**Manganese exposure in a Bacillus subtilis yqgC sodA double mutant: polar metabolites, negative mode**

Bacillus subtilis cells lacking both yqgC and sodA were grown in LB and exposed to 0.15 mM manganese chloride for an hour, then compared with untreated cells of the same strain. sodA encodes the manganese-dependent superoxide dismutase, and yqgC, a poorly characterised gene, sits in the same operon. Losing both makes the cells hypersensitive to manganese. Excess manganese is thought to poison the cell by displacing magnesium from enzymes, including magnesium-dependent enzymes that use chorismate in the menaquinone, siderophore and tryptophan pathways.

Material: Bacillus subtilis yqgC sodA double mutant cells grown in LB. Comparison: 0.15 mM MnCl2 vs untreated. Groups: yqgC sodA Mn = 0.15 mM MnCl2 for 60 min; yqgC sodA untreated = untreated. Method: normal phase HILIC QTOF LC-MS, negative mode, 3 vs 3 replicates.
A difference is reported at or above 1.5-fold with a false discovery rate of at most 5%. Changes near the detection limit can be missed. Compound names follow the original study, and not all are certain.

Of 68 compounds compared, 23 were higher and 24 lower in “yqgC sodA Mn” than in “yqgC sodA untreated”.

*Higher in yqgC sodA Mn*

| name | factor | consistent replicates | q |
| --- | --- | --- | --- |
| IMP | 93x | 3/3 | 3e-05 |
| Homovanillic acid | 12x | 3/3 | 3e-06 |
| Phenylpyruvic acid | 12x | 3/3 | 4e-06 |
| cis-Aconitic acid | 7.2x | 3/3 | 2e-05 |
| Methylmaleic acid | 4.5x | 3/3 | 3e-05 |
| Homovanillin | 3.5x | 3/3 | 0.0007 |
| 6-Phosphoglucono-1,5-lactone | 3.4x | 3/3 | 0.0003 |
| 4-Hydroxyglutamic acid | 3.1x | 3/3 | 0.002 |
| Glutamine | 2.8x | 3/3 | 0.0007 |
| CMP | 2.5x | 3/3 | 0.0001 |
| Propionyl adenylate | 2.4x | 3/3 | 0.0004 |
| Sedoheptulose 7-phosphate | 2.3x | 3/3 | 0.004 |
| GMP | 2.2x | 3/3 | 0.0002 |
| Citric acid | 2.1x | 3/3 | 0.0007 |
| Glutamylcysteine | 2.1x | 3/3 | 0.0005 |
| Deoxyguanosine | 2.1x | 3/3 | 0.009 |
| Adenosine | 2x | 3/3 | 0.009 |
| Xanthine | 1.8x | 3/3 | 0.0007 |
| UDP-hexose | 1.8x | 3/3 | 0.0007 |
| Isopropylmalic acid | 1.8x | 3/3 | 0.0009 |
| Hexose bisphosphate | 1.8x | 3/3 | 0.04 |
| Succinic semialdehyde | 1.6x | 3/3 | 0.005 |
| 2-Oxoglutaric acid | 1.6x | 3/3 | 0.008 |

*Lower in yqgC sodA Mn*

| name | factor | consistent replicates | q |
| --- | --- | --- | --- |
| Asparagine | 32x | 3/3 | 3e-06 |
| N-Acetyl-2,4-diaminobutanoic acid | 12x | 3/3 | 3e-06 |
| Alanyl-alanine | 12x | 3/3 | 3e-06 |
| 4-Methyl-2-oxovaleric acid | 9.7x | 3/3 | 3e-05 |
| 3-Methyl-2-oxovaleric acid | 9.5x | 3/3 | 3e-05 |
| Aspartate 4-semialdehyde | 7.9x | 3/3 | 3e-06 |
| 3-Methyl-2-oxobutyric acid | 6.5x | 3/3 | 8e-05 |
| Alanine | 5.2x | 3/3 | 3e-05 |
| UDP-N-acetylmuramic acid | 4.8x | 3/3 | 4e-05 |
| Phosphoenolpyruvic acid | 4.6x | 3/3 | 8e-05 |
| Arabinose | 4.4x | 3/3 | 5e-05 |
| 3-Deoxy-D-arabino-heptulosonate 7-phosphate | 4.4x | 3/3 | 2e-05 |
| Methylcitric acid | 4.2x | 3/3 | 3e-05 |
| Homocitric acid | 4.2x | 3/3 | 3e-05 |
| AICAR | 4.2x | 3/3 | 0.0001 |
| UDP-N-acetylglucosamine | 4.1x | 3/3 | 6e-05 |
| Glycine | 4x | 3/3 | 2e-05 |
| Hexose | 3.2x | 3/3 | 0.002 |
| Glyceric acid | 3.1x | 3/3 | 0.0001 |
| 2'-Deoxyadenosine | 2.1x | 3/3 | 0.0004 |
| ADP | 1.9x | 3/3 | 0.001 |
| Glutamic acid | 1.9x | 3/3 | 0.0009 |
| Succinic acid | 1.8x | 3/3 | 0.002 |
| Lactic acid | 1.7x | 3/3 | 0.0009 |

IMP rises most sharply, while the chorismate-pathway inputs phosphoenolpyruvate and 3-deoxy-D-arabino-heptulosonate 7-phosphate both fall about 4- to 5-fold. The 2-oxo acids that feed branched-chain amino acid synthesis (4-methyl-2-oxovalerate, 3-methyl-2-oxovalerate, 3-methyl-2-oxobutyrate) drop 6- to 10-fold, and asparagine drops about 30-fold. Compounds were assigned by accurate mass, so isomers such as the hexoses cannot be told apart.